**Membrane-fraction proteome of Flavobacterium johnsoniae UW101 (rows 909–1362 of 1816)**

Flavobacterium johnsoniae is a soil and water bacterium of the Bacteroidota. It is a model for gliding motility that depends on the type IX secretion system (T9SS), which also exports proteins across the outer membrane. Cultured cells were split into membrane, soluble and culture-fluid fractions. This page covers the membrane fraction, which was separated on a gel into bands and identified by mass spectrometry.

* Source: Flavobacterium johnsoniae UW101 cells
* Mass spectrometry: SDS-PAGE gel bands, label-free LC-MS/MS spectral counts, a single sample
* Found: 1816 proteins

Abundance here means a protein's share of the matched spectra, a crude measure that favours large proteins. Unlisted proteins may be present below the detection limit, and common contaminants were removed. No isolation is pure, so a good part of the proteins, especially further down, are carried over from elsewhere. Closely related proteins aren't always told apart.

* Fjoh_3630, KAP P-loop domain protein  0.023%
* Fjoh_4951, SusC-like TonB-dependent receptor  0.023%
* Fjoh_0365, Uncharacterized protein containing a pentein-type domain-like protein  0.023%
* Fjoh_0711, Hypothetical lipoprotein  0.023%
* Fjoh_0210, Peptidase family S54, Rhomboid family protein  0.023%
* Fjoh_0447, Methyltransferase  0.023%
* Fjoh_4479, histidine kinase  0.023%
* trpB, Tryptophan synthase beta chain  0.023%
* Fjoh_5017, Peroxidase  0.023%
* Fjoh_0648, DUF177 domain-containing protein  0.023%
* Fjoh_1042, Uracil phosphoribosyltransferase  0.023%
* Fjoh_0303, UDP-glycosyltransferase  0.023%
* Fjoh_0287, CDP-alcohol phosphatidyltransferase  0.023%
* rsmI, Ribosomal RNA small subunit methyltransferase I  0.023%
* fabH, Beta-ketoacyl-[acyl-carrier-protein] synthase III  0.023%
* miaB, tRNA-2-methylthio-N(6)-dimethylallyladenosine synthase  0.023%
* Fjoh_2192, Hypothetical lipoprotein  0.023%
* rpmB, Large ribosomal subunit protein bL28  0.023%
* Fjoh_1096, ABC transporter related, ATPase component  0.023%
* Fjoh_1889, TPM domain-containing protein  0.023%
* Fjoh_0202, Cobyrinic acid a,c-diamide synthase  0.023%
* Fjoh_0110, DUF4199 domain-containing protein  0.023%
* rpsQ, Small ribosomal subunit protein uS17  0.023%
* Fjoh_0308, Candidate alpha-glycosyltransferase Glycosyltransferase family 4  0.023%
* Fjoh_2851, NADH:ubiquinone reductase (non-electrogenic)  0.023%
* Fjoh_0975, Hypothetical lipoprotein  0.023%
* Fjoh_4803, Hypothetical lipoprotein  0.023%
* Fjoh_3902, Hydrogenase expression/formation protein HypE  0.023%
* Fjoh_3472, 5'-Nucleotidase domain protein  0.023%
* Fjoh_2524, 2,3,4,5-tetrahydropyridine-2,6-dicarboxylate N-succinyltransferase  0.023%
* Fjoh_2946, Anti-sigma K factor RskA C-terminal domain-containing protein  0.023%
* Fjoh_2805, Transcriptional regulator, AsnC family  0.023%
* Fjoh_0171, Glycosidase  0.023%
* Fjoh_0011, Uridine kinase  0.023%
* Fjoh_4130, RND efflux system, outer membrane lipoprotein, NodT family  0.023%
* Fjoh_2522, Candidate esterase Carbohydrate esterase family 4  0.023%
* Fjoh_4766, Ferritin, Dps family protein  0.023%
* Fjoh_1760, Non-specific serine/threonine protein kinase  0.023%
* Fjoh_1473, Electron transfer flavoprotein, alpha subunit  0.023%
* Fjoh_0652, Cytosine-specific methyltransferase  0.023%
* Fjoh_0721, BatC-like protein  0.023%
* Fjoh_1412, Long-chain fatty acid transport protein  0.023%
* Fjoh_1201, Hypothetical lipoprotein  0.023%
* Fjoh_2892, Hypothetical lipoprotein  0.023%
* Fjoh_0276, Xaa-Pro aminopeptidase  0.023%
* lpxD, UDP-3-O-acylglucosamine N-acyltransferase  0.023%
* rplK, Large ribosomal subunit protein uL11  0.023%
* Fjoh_2252, asparagine synthase (glutamine-hydrolyzing)  0.023%
* Fjoh_0351, Phosphodiesterase  0.023%
* Fjoh_2747, Hypothetical lipoprotein, peptidase family M48, Ste24p  0.023%
* Fjoh_2499, Hypothetical lipoprotein  0.023%
* Fjoh_1861, Phosphatidate phosphatase APP1 catalytic domain-containing protein  0.023%
* Fjoh_4672, RagB/SusD domain protein  0.023%
* Fjoh_3070, Outer membrane protein-like protein  0.023%
* Fjoh_0544, Phosphate regulon transcriptional regulatory protein PhoB  0.023%
* metZ, O-succinylhomoserine sulfhydrylase  0.023%
* Fjoh_2452, DEAD/DEAH box helicase domain protein  0.023%
* Fjoh_3926, Bestrophin  0.023%
* Fjoh_1309, Short-chain dehydrogenase/reductase SDR  0.023%
* Fjoh_5053, ABC transport system permease protein  0.023%
* uppP, Undecaprenyl-diphosphatase  0.023%
* aroC, Chorismate synthase  0.023%
* Fjoh_0225, Peptidase subfamily M48-like protein  0.023%
* Fjoh_1166, Oxidoreductase domain protein  0.023%
* Fjoh_3411, fumarylacetoacetase  0.023%
* Fjoh_2117, Thioredoxin peroxidase  0.023%
* Fjoh_3862, histidine kinase  0.021%
* Fjoh_0301, SGNH/GDSL hydrolase family protein  0.021%
* gmk, Guanylate kinase  0.021%
* Fjoh_2083, Response regulator receiver protein  0.021%
* Fjoh_3938, NAD(P)-binding domain-containing protein  0.021%
* Fjoh_1859, DUF983 domain-containing protein  0.021%
* Fjoh_1559, Two component regulator three Y domain protein  0.021%
* Fjoh_0208, Endonuclease/exonuclease/phosphatase  0.021%
* Fjoh_5046, DEAD/DEAH box helicase domain protein  0.021%
* Fjoh_4467, FAD:protein FMN transferase  0.021%
* Fjoh_2920, Candidate beta-D/alpha-L-glycosyltransferase Glycosyltransferase family 2  0.021%
* Fjoh_2044, RagB/SusD domain protein  0.021%
* Fjoh_2171, Peptidase family S33  0.021%
* Fjoh_3133, histidine kinase  0.021%
* Fjoh_2343, Integral membrane protein TerC  0.021%
* Fjoh_0127, Outer membrane protein beta-barrel domain-containing protein  0.021%
* Fjoh_0433, Sodium/hydrogen exchanger  0.021%
* Fjoh_4887, Nitroreductase  0.021%
* darA, Dialkylrecorsinol condensing enzyme DarA  0.021%
* Fjoh_0183, Fibronectin, type III domain protein  0.021%
* Fjoh_3120, histidine kinase  0.021%
* Fjoh_0423, TonB-dependent receptor  0.021%
* Fjoh_3922, HEAT repeat domain-containing protein  0.021%
* Fjoh_3523, Hypothetical lipoprotein  0.021%
* Fjoh_0793, histidine kinase  0.021%
* Fjoh_1732, Transcriptional regulator, AraC family  0.021%
* rlpA, Probable endolytic peptidoglycan transglycosylase RlpA  0.021%
* Fjoh_0192, Multicopper oxidase, type 3  0.021%
* Fjoh_2753, Hypothetical lipoprotein  0.021%
* Fjoh_2314, Outer membrane protein beta-barrel domain-containing protein  0.021%
* Fjoh_1482, Deoxynucleoside kinase  0.021%
* rlmN, Probable dual-specificity RNA methyltransferase RlmN  0.021%
* Fjoh_2085, histidine kinase  0.021%
* ruvA, Holliday junction branch migration complex subunit RuvA  0.021%
* Fjoh_3985, D-methionine transport system permease protein MetI  0.021%
* Fjoh_0578, Sodium/hydrogen exchanger  0.021%
* Fjoh_2227, DUF58 domain-containing protein  0.021%
* Fjoh_0263, Hypothetical lipoprotein  0.021%
* Fjoh_0483, ABC3 transporter permease C-terminal domain-containing protein  0.021%
* Fjoh_0117, Hypothetical lipoprotein  0.021%
* Fjoh_1454, Cell cycle protein  0.021%
* Fjoh_4473, Tetracycline regulation of excision, RteC  0.021%
* gldI, Peptidyl-prolyl cis-trans isomerase  0.021%
* Fjoh_4332, DUF6377 domain-containing protein  0.021%
* Fjoh_1421, Amino acid/peptide transporter  0.021%
* sprT, SprT  0.021%
* Fjoh_2521, Candidate beta-glycosyltransferase Glycosyltransferase family 2  0.021%
* Fjoh_2737, DUF4294 domain-containing protein  0.021%
* Fjoh_1666, Hypothetical lipoprotein  0.021%
* Fjoh_1469, 2TM domain-containing protein  0.021%
* Fjoh_1566, Candidate beta-glycosidase Glycoside hydrolase family 30  0.021%
* Fjoh_1213, SusC-like TonB-dependent receptor  0.021%
* Fjoh_0096, DUF4252 domain-containing protein  0.021%
* Fjoh_0448, Candidate beta-glycosyltransferase Glycosyltransferase family 2  0.021%
* rpmA, Large ribosomal subunit protein bL27  0.021%
* Fjoh_2888, VWA domain-containing protein  0.021%
* Fjoh_3180, Hypothetical lipoprotein  0.021%
* Fjoh_4280, Short-chain dehydrogenase/reductase SDR  0.021%
* Fjoh_2866, Uncharacterized protein  0.021%
* Fjoh_0954, DUF4836 family protein  0.021%
* Fjoh_0429, Peptidase family M3 Oligopeptidase A  0.021%
* Fjoh_1123, PKD domain containing protein  0.021%
* Fjoh_1722, DUF1573 domain-containing protein  0.021%
* Fjoh_0983, T9SS C-terminal target domain-containing protein  0.021%
* Fjoh_2042, Candidate beta-glycosidase Glycoside hydrolase family 3  0.021%
* Fjoh_0344, Uncharacterized protein  0.021%
* prfC, Peptide chain release factor 3  0.021%
* Fjoh_3385, Predicted NADH:flavin oxidoreductase/NADH oxidase  0.021%
* Fjoh_4510, Cytokinin riboside 5'-monophosphate phosphoribohydrolase  0.021%
* Fjoh_2626, Peptidase family S33-like protein  0.021%
* Fjoh_4644, Molybdopterin molybdenumtransferase  0.021%
* pyrE, Orotate phosphoribosyltransferase  0.021%
* Fjoh_3189, Virulence factor family protein  0.021%
* Fjoh_0998, Uncharacterized protein  0.021%
* Fjoh_1200, NAD-dependent epimerase/dehydratase  0.021%
* Fjoh_2358, Glycoside hydrolase family 92  0.021%
* Fjoh_3658, PIN domain-containing protein  0.021%
* Fjoh_0638, Two component, sigma54 specific, transcriptional regulator, Fis family  0.021%
* Fjoh_2434, Candidate beta-glycosidase Glycoside hydrolase family 16  0.021%
* fumC, Fumarate hydratase class II  0.021%
* asnC, Asparagine--tRNA ligase  0.021%
* Fjoh_4568, Short-chain dehydrogenase/reductase SDR  0.021%
* Fjoh_1393, Hypothetical lipoprotein  0.021%
* Fjoh_1398, Candidate alpha glycosidase Glycoside hydrolase family 13  0.021%
* leuS, Leucine--tRNA ligase  0.021%
* Fjoh_3433, Aminotransferase  0.021%
* Fjoh_0827, Esterase  0.021%
* Fjoh_3122, DUF4861 domain-containing protein  0.021%
* Fjoh_4807, Beta-lactamase  0.021%
* Fjoh_0406, RNA methyltransferase, TrmH family, group 3  0.021%
* Fjoh_4890, Anthranilate synthase component 1  0.021%
* dapA, 4-hydroxy-tetrahydrodipicolinate synthase  0.021%
* murC, UDP-N-acetylmuramate--L-alanine ligase  0.021%
* Fjoh_2720, Beta sliding clamp  0.021%
* Fjoh_2367, peptidylprolyl isomerase  0.021%
* Fjoh_1801, Peptidase family S33  0.021%
* Fjoh_3518, Carboxypeptidase Q  0.021%
* Fjoh_2463, Acyl-CoA reductase  0.021%
* Fjoh_2515, Candidate beta-D-/alpha-L glycosyltransferase Glycosyltransferase family 2  0.018%
* Fjoh_0543, histidine kinase  0.018%
* Fjoh_1369, DUF4407 domain-containing protein  0.018%
* Fjoh_2443, Hydrolase  0.018%
* Fjoh_1065, Tetratricopeptide TPR_2 repeat protein  0.018%
* Fjoh_3293, Alcohol dehydrogenase GroES domain protein  0.018%
* rpsN, Small ribosomal subunit protein uS14  0.018%
* mnmA, tRNA-specific 2-thiouridylase MnmA  0.018%
* Fjoh_4082, Hypothetical lipoprotein  0.018%
* Fjoh_4806, Uncharacterized conserved protein UCP016719  0.018%
* gldO, GldO  0.018%
* Fjoh_4069, Flavodoxin/nitric oxide synthase  0.018%
* Fjoh_3511, Hypothetical lipoprotein  0.018%
* Fjoh_2230, DUF4350 domain-containing protein  0.018%
* Fjoh_1394, Hypothetical lipoprotein  0.018%
* Fjoh_0318, Candidate beta-D-/alpha-L glycosyltransferase Glycosyltransferase family 2  0.018%
* Fjoh_3325, succinate dehydrogenase  0.018%
* Fjoh_3977, Signal transduction histidine kinase, LytS  0.018%
* Fjoh_0297, NodB homology domain-containing protein  0.018%
* Fjoh_4699, Zn-dependent hydrolase of the beta-lactamase fold-like protein  0.018%
* Fjoh_2509, Smr domain-containing protein  0.018%
* proS, Proline--tRNA ligase  0.018%
* Fjoh_0415, Alpha-2-macroglobulin domain protein  0.018%
* Fjoh_1864, DUF1761 domain-containing protein  0.018%
* Fjoh_2575, Aspartate kinase  0.018%
* Fjoh_2410, HTH OST-type domain-containing protein  0.018%
* Fjoh_3058, Peptidase S8/S53 domain-containing protein  0.018%
* Fjoh_4660, DUF3667 domain-containing protein  0.018%
* Fjoh_0193, Thioesterase  0.018%
* rplL, Large ribosomal subunit protein bL12  0.018%
* Fjoh_4716, Metalloprotease  0.018%
* folE, GTP cyclohydrolase 1  0.018%
* rimO, Ribosomal protein uS12 methylthiotransferase RimO  0.018%
* Fjoh_2741, Hydrolase or acyltransferase (Alpha/beta hydrolase superfamily)-like protein  0.018%
* Fjoh_2180, isocitrate dehydrogenase (NADP(+))  0.018%
* Fjoh_2810, Deoxyhypusine synthase  0.018%
* Fjoh_3320, TonB-dependent siderophore receptor  0.018%
* Fjoh_0137, ATP-dependent DNA helicase RecQ  0.018%
* Fjoh_1316, Outer membrane protein beta-barrel domain-containing protein  0.018%
* Fjoh_4053, Transcriptional regulator, Crp/Fnr family  0.018%
* Fjoh_3307, Glucose sorbosone dehydrogenase  0.018%
* Fjoh_2449, Amidohydrolase  0.018%
* Fjoh_0097, Hypothetical lipoprotein  0.018%
* murE, UDP-N-acetylmuramoyl-L-alanyl-D-glutamate--2,6-diaminopimelate ligase  0.018%
* Fjoh_0990, Tryptophan--tRNA ligase  0.018%
* Fjoh_1112, SSS sodium solute transporter superfamily  0.018%
* Fjoh_2122, Glycosyl hydrolase-like 10 domain-containing protein  0.018%
* Fjoh_5001, ABC transporter related  0.018%
* Fjoh_2453, TIGR02757 family protein  0.018%
* Fjoh_4167, alcohol dehydrogenase  0.018%
* Fjoh_2576, Histidine ammonia-lyase  0.018%
* rpmF, Large ribosomal subunit protein bL32  0.018%
* Fjoh_2397, DUF3810 domain-containing protein  0.018%
* Fjoh_0012, Septum formation initiator  0.018%
* rpmC, Large ribosomal subunit protein uL29  0.018%
* Fjoh_3217, Cyclic nucleotide-binding protein  0.018%
* Fjoh_1739, Isocitrate lyase  0.018%
* Fjoh_2859, Acetate--CoA ligase  0.018%
* Fjoh_2364, MIP family channel protein  0.018%
* Fjoh_0798, Proprotein convertase, P  0.018%
* Fjoh_0898, Ankyrin  0.018%
* Fjoh_4472, Metal dependent phosphohydrolase  0.018%
* Fjoh_3921, Candidate polysaccharide-forming beta-glycosyltransferase Glycosyltransferase family 2  0.018%
* Fjoh_0101, DUF2892 domain-containing protein  0.018%
* Fjoh_0710, Cystathionine gamma-lyase  0.018%
* Fjoh_0730, ATP-dependent exonuclease  0.018%
* Fjoh_0610, MORN repeat protein  0.018%
* Fjoh_4547, Phosphoribosyltransferase  0.018%
* Fjoh_4217, Transcriptional regulator, GntR family  0.018%
* Fjoh_1272, PKD domain-containing protein  0.018%
* rpmJ, Large ribosomal subunit protein bL36  0.018%
* Fjoh_2556, Proline-specific endopeptidase  0.018%
* Fjoh_4073, DUF4272 domain-containing protein  0.018%
* ilvA, L-threonine dehydratase  0.018%
* fbp, Fructose-1,6-bisphosphatase class 1  0.018%
* tatC, Sec-independent protein translocase protein TatC  0.018%
* Fjoh_4713, Aldehyde dehydrogenase  0.018%
* Fjoh_1370, YokE-like PH domain-containing protein  0.018%
* Fjoh_0585, Uncharacterized protein  0.018%
* Fjoh_2503, Aldo/keto reductase  0.018%
* Fjoh_4978, Hypothetical lipoprotein  0.018%
* Fjoh_4008, non-specific serine/threonine protein kinase  0.018%
* Fjoh_0944, Hydroxymethylbilane synthase  0.018%
* Fjoh_4001, Two component transcriptional regulator, LytTR family  0.018%
* Fjoh_1460, ABC transport system permease protein  0.018%
* Fjoh_0661, Hypothetical lipoprotein  0.015%
* fcl, GDP-L-fucose synthase  0.015%
* Fjoh_1107, Short-chain dehydrogenase/reductase SDR  0.015%
* Fjoh_2590, Tetratricopeptide TPR_2 repeat protein  0.015%
* Fjoh_0198, Putative auto-transporter adhesin head GIN domain-containing protein  0.015%
* mfd, Transcription-repair-coupling factor  0.015%
* Fjoh_0410, Replication-associated recombination protein A  0.015%
* hemE, Uroporphyrinogen decarboxylase  0.015%
* Fjoh_1210, Candidate alpha glycosidase Glycoside hydrolase family 13  0.015%
* xylA, Xylose isomerase  0.015%
* Fjoh_3447, Oxidoreductase domain protein  0.015%
* Fjoh_0603, PKD domain containing protein  0.015%
* Fjoh_0279, FAD dependent oxidoreductase  0.015%
* lipB, Octanoyltransferase  0.015%
* Fjoh_3513, 3-deoxy-8-phosphooctulonate synthase  0.015%
* Fjoh_2275, OmpA/MotB domain protein  0.015%
* Fjoh_4431, Candidate dextranase Glycoside hydrolase family 66  0.015%
* Fjoh_3146, YobI-like P-loop NTPase domain-containing protein  0.015%
* Fjoh_2900, UDP-3-O-(3-hydroxymyristoyl) glucosamine N-acyltransferase  0.015%
* Fjoh_1108, WG repeat-containing protein  0.015%
* Fjoh_2861, Acetolactate synthase small subunit  0.015%
* Fjoh_1216, Aspartate kinase  0.015%
* Fjoh_0366, arginine deiminase  0.015%
* Fjoh_3096, Transcriptional regulator, AraC family  0.015%
* Fjoh_1064, Nucleotidyl transferase  0.015%
* Fjoh_3473, Metallophosphoesterase  0.015%
* thiL, Thiamine-monophosphate kinase  0.015%
* Fjoh_3011, Phosphoadenosine phosphosulfate reductase  0.015%
* Fjoh_4663, Transcription termination factor Rho  0.015%
* nuoA, NADH-quinone oxidoreductase subunit A  0.015%
* Fjoh_4258, Altronate dehydratase  0.015%
* Fjoh_2882, S1/P1 Nuclease  0.015%
* Fjoh_2845, Hypothetical lipoprotein  0.015%
* Fjoh_4998, O-methyltransferase-like protein  0.015%
* Fjoh_0215, TIGR02453 family protein  0.015%
* Fjoh_1259, Transcriptional regulator, LacI family  0.015%
* Fjoh_1447, GAF domain-containing protein-like protein  0.015%
* menD, 2-succinyl-5-enolpyruvyl-6-hydroxy-3-cyclohexene-1-carboxylate synthase  0.015%
* Fjoh_1977, Two component, sigma54 specific, transcriptional regulator, Fis family  0.015%
* Fjoh_1549, tRNA--hydroxylase  0.015%
* gmd, GDP-mannose 4,6-dehydratase  0.015%
* Fjoh_2417, Sulfatase-modifying factor enzyme-like domain-containing protein  0.015%
* Fjoh_0687, Uncharacterized protein  0.015%
* Fjoh_2927, Patatin  0.015%
* Fjoh_3283, Sulfatase  0.015%
* Fjoh_2846, Mechanosensing system component YbdG  0.015%
* Fjoh_1824, Gasdermin bGSDM  0.015%
* Fjoh_2945, RNA polymerase sigma factor  0.015%
* Fjoh_2937, Methyl-accepting chemotaxis protein  0.015%
* Fjoh_0792, Response regulator receiver protein  0.015%
* Fjoh_2233, RDD domain containing protein  0.015%
* Fjoh_1383, DUF937 domain-containing protein  0.015%
* trpD, Anthranilate phosphoribosyltransferase  0.015%
* Fjoh_4622, Caldesmon  0.015%
* Fjoh_0069, Hypothetical lipoprotein  0.015%
* Fjoh_0449, ABC transporter permease  0.015%
* Fjoh_3656, Superfamily I DNA and RNA helicase-like protein  0.015%
* Fjoh_4541, Allergen V5/Tpx-1 family protein  0.015%
* rpmG, Large ribosomal subunit protein bL33  0.015%
* sprB, SprB  0.015%
* argS, Arginine--tRNA ligase  0.015%
* Fjoh_3488, Probable nicotinate-nucleotide pyrophosphorylase [carboxylating]  0.015%
* Fjoh_2353, Phosphoribosylformylglycinamidine cyclo-ligase  0.015%
* Fjoh_3521, Periplasmic beta-glucosidase  0.015%
* Fjoh_4594, Ribosomal RNA small subunit methyltransferase E  0.015%
* Fjoh_2621, Hypothetical lipoprotein  0.015%
* def, Peptide deformylase  0.015%
* Fjoh_2909, alanine dehydrogenase  0.015%
* Fjoh_4916, TonB-dependent receptor, plug  0.015%
* Fjoh_3310, GCN5-related N-acetyltransferase  0.015%
* Fjoh_2956, Mechanosensitive ion channel MscS domain-containing protein  0.015%
* Fjoh_1404, Transcriptional regulator, LacI family  0.015%
* Fjoh_2591, Aminotransferase  0.015%
* Fjoh_4211, 4Fe-4S ferredoxin, iron-sulfur binding domain protein  0.015%
* Fjoh_5000, Hypothetical lipoprotein  0.015%
* grpE, Protein GrpE  0.015%
* Fjoh_3190, Phosphatidylglycerol lysyltransferase  0.015%
* murB, UDP-N-acetylenolpyruvoylglucosamine reductase  0.015%
* Fjoh_1681, Signal transduction histidine kinase, LytS  0.015%
* Fjoh_3917, Candidate esterase Carbohydrate esterase family 4  0.015%
* Fjoh_1249, Alkyl hydroperoxide reductase/ Thiol specific antioxidant/ Mal allergen  0.015%
* Fjoh_2516, Glycosyl transferase family 2  0.015%
* Fjoh_0595, Metallophosphoesterase  0.015%
* Fjoh_4190, Short-chain dehydrogenase/reductase SDR  0.015%
* Fjoh_2922, Translation factor SUA5  0.015%
* Fjoh_1047, Uncharacterized protein  0.015%
* trmB, tRNA (guanine-N(7)-)-methyltransferase  0.015%
* Fjoh_0978, Type IX secretion system membrane protein PorP/SprF  0.015%
* ruvB, Holliday junction branch migration complex subunit RuvB  0.015%
* Fjoh_3360, histidine kinase  0.015%
* Fjoh_2738, DUF1569 domain-containing protein  0.015%
* cobT, Nicotinate-nucleotide--dimethylbenzimidazole phosphoribosyltransferase  0.015%
* Fjoh_1016, Putative auto-transporter adhesin head GIN domain-containing protein  0.015%
* Fjoh_4740, ATPase involved in DNA repair  0.015%
* Fjoh_4043, PfkB domain protein  0.015%
* Fjoh_0707, Periplasmic ligand-binding sensor protein  0.015%
* Fjoh_1131, PfkB domain carbohydrate kinase  0.015%
* Fjoh_2553, Peptide chain release factor 2  0.015%
* Fjoh_4931, Uncharacterized protein  0.015%
* Fjoh_0240, Uncharacterized protein  0.015%
* Fjoh_2506, DUF1003 domain-containing protein  0.015%
* Fjoh_1594, DUF3127 domain-containing protein  0.015%
* Fjoh_2910, DUF4258 domain-containing protein  0.015%
* Fjoh_1643, Cytochrome P450  0.015%
* Fjoh_0460, MotA/TolQ/ExbB proton channel  0.015%
* purT, Formate-dependent phosphoribosylglycinamide formyltransferase  0.015%
* Fjoh_2374, Chaperone DnaJ domain protein  0.015%
* Fjoh_2605, NUDIX hydrolase  0.015%
* Fjoh_2510, Hypothetical lipoprotein  0.015%
* Fjoh_0191, Heavy metal translocating P-type ATPase  0.013%
* Fjoh_3179, TonB-dependent receptor, plug  0.013%
* Fjoh_0359, NAD-dependent epimerase/dehydratase  0.013%
* Fjoh_1932, Cyclohex-1-ene-1-carbonyl-CoA dehydrogenase  0.013%
* Fjoh_0288, PorV/PorQ family protein  0.013%
* Fjoh_4470, Cytochrome B561  0.013%
* Fjoh_4313, Beta-ketoacyl-ACP synthase II  0.013%
* Fjoh_2963, Chemotaxis methyl-accepting receptor HlyB-like 4HB MCP domain-containing protein  0.013%
* Fjoh_3298, GCN5-related N-acetyltransferase  0.013%
* Fjoh_2862, Acetolactate synthase  0.013%
* Fjoh_4254, RagB/SusD domain protein  0.013%
* Fjoh_0781, RagB/SusD domain protein  0.013%
* Fjoh_4767, Transcriptional regulator, LysR family  0.013%
* Fjoh_4434, SusC-like TonB-dependent receptor  0.013%
* Fjoh_3960, Secretion protein HlyD family protein  0.013%
* Fjoh_1821, S-adenosyl-L-methionine-dependent methyltransferase  0.013%
* Fjoh_3403, Aspartate ammonia-lyase  0.013%
* Fjoh_1997, Sugar (Glycoside-Pentoside-Hexuronide) transporter  0.013%
* Fjoh_4820, DUF5009 domain-containing protein  0.013%
* Fjoh_0247, GDSL-like Lipase/Acylhydrolase family protein  0.013%
* Fjoh_0910, Uncharacterized protein  0.013%
* Fjoh_0625, Hypothetical lipoprotein  0.013%
* Fjoh_3879, Lipolytic enzyme, G-D-S-L family  0.013%
* Fjoh_2554, Threonine aldolase  0.013%
* Fjoh_0580, Signal transduction histidine kinase, LytS  0.013%
* Fjoh_4858, histidine kinase  0.013%
* Fjoh_4572, Arginase/agmatinase/formiminoglutamase  0.013%
* Fjoh_1767, Peptidoglycan-binding domain 1 protein  0.013%
* Fjoh_4878, Cytochrome d ubiquinol oxidase, subunit II  0.013%
* Fjoh_2801, Spermine synthase  0.013%
* Fjoh_4040, PepSY-associated TM helix domain protein  0.013%
* Fjoh_4531, DNA polymerase III subunit gamma/tau  0.013%
* Fjoh_1340, Ribosomal subunit interface protein  0.013%
* Fjoh_4453, Methyltransferase domain-containing protein  0.013%
* Fjoh_1488, DUF4153 domain-containing protein  0.013%
* Fjoh_3134, Anti-sigma regulatory factor, serine/threonine protein kinase  0.013%
* Fjoh_0703, Transcriptional regulator, TraR/DksA family  0.013%
* Fjoh_3072, Hypothetical lipoprotein, efflux transporter, RND family, MFP subunit  0.013%
* engB, Probable GTP-binding protein EngB  0.013%
* Fjoh_0503, DUF748 domain-containing protein  0.013%
* Fjoh_0510, Uncharacterized protein  0.013%
* Fjoh_3742, Short-chain dehydrogenase/reductase SDR  0.013%
* Fjoh_1083, Outer membrane protein beta-barrel domain-containing protein  0.013%
* Fjoh_1691, Isoprenyl transferase  0.013%
* Fjoh_0960, Electron transport protein SCO1/SenC  0.013%
* nth, Endonuclease III  0.013%
* Fjoh_5056, GCN5-related N-acetyltransferase  0.013%
* trmH, tRNA (guanosine(18)-2'-O)-methyltransferase  0.013%
* Fjoh_1696, TonB-dependent receptor  0.013%
* Fjoh_2546, Propionyl-CoA carboxylase  0.013%
* Fjoh_4633, Assimilatory nitrate reductase (NADH) beta subunit / assimilatory nitrate reductase (NADH) alpha subunit apoprotein  0.013%
* Fjoh_3532, Novel STAND NTPase 3 domain-containing protein  0.013%
* kbl, 2-amino-3-ketobutyrate coenzyme A ligase  0.013%
* Fjoh_3266, Type VI secretion system contractile sheath protein TssC  0.013%
* dapB, 4-hydroxy-tetrahydrodipicolinate reductase  0.013%
* Fjoh_0607, Hypothetical lipoprotein  0.013%
* Fjoh_1048, Ferredoxin  0.013%
* Fjoh_1153, Uncharacterized protein  0.013%
* adk, Adenylate kinase  0.013%
* Fjoh_5032, prolyl oligopeptidase  0.013%
* Fjoh_3496, Hypothetical lipoprotein  0.013%
* Fjoh_2190, Major facilitator superfamily MFS_1  0.013%
* Fjoh_1541, Heavy metal transport/detoxification protein  0.013%
* Fjoh_0645, Biotin carboxyl carrier protein of acetyl-CoA carboxylase  0.013%
* rnc, Ribonuclease 3  0.013%
* Fjoh_2560, Probable transcriptional regulatory protein Fjoh_2560  0.013%
* Fjoh_1888, Transcriptional regulator, BadM/Rrf2 family  0.013%
* Fjoh_2471, Transglutaminase domain protein  0.013%
* ydiU, Protein nucleotidyltransferase YdiU  0.013%
* Fjoh_2495, RNA methylase  0.013%
* ppa, Inorganic pyrophosphatase  0.013%
* Fjoh_3655, ATP-dependent endonuclease of the OLD family-like protein  0.013%
* Fjoh_2718, DSBA oxidoreductase  0.013%
* rplX, Large ribosomal subunit protein uL24  0.013%
* Fjoh_2736, Peptidase M42 family protein  0.013%
* Fjoh_2404, ABC transporter related  0.013%
* purN, Phosphoribosylglycinamide formyltransferase  0.013%
* Fjoh_4506, Glutathione hydrolase proenzyme  0.013%
* Fjoh_1279, Phospholipid/glycerol acyltransferase  0.013%
* Fjoh_3379, Uncharacterized protein  0.013%
* Fjoh_3465, DNA repair protein RecN  0.013%
* Fjoh_4393, site-specific DNA-methyltransferase (adenine-specific)  0.013%
* Fjoh_1062, Multi antimicrobial extrusion protein MatE  0.013%
* Fjoh_0941, Transcriptional regulator, AraC family  0.013%
* Fjoh_1812, Cell division protein FtsQ  0.013%
* Fjoh_3680, Hypothetical lipoprotein  0.013%
* Fjoh_4989, Candidate beta-D/alpha-L-glycosyltransferase Glycosyltransferase family 2  0.013%
* Fjoh_0752, Uncharacterized protein  0.013%
* Fjoh_2407, Hypothetical lipoprotein  0.013%
* Fjoh_4888, Lipid/polyisoprenoid-binding YceI-like domain-containing protein  0.013%
* Fjoh_0315, Candidate beta-glycosyltransferase Glycosyltransferase family 2  0.013%
* Fjoh_3230, Signal transduction histidine kinase, LytS  0.013%
* Fjoh_1414, Hemolysin, contains CBS domains  0.013%
* Fjoh_3468, RNA polymerase Rpb6  0.013%
* Fjoh_2561, C-terminal processing peptidase  0.013%
* Fjoh_3210, Peptidase M56, BlaR1  0.013%